**Ovis aries Aspartate aminotransferase (JEQ12_005035)**

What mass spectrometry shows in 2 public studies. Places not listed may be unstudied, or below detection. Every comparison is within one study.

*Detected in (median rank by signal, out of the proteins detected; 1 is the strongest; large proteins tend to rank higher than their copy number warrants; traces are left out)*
- liver | #88 of 4800 (1 study)

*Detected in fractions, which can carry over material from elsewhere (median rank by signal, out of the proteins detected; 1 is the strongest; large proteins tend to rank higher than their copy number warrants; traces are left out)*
- amniotic epithelial cells, microvesicle-depleted culture medium | #150 of 2100 (1 study)
- amniotic epithelial cells, culture medium | #540 of 2400 (1 study)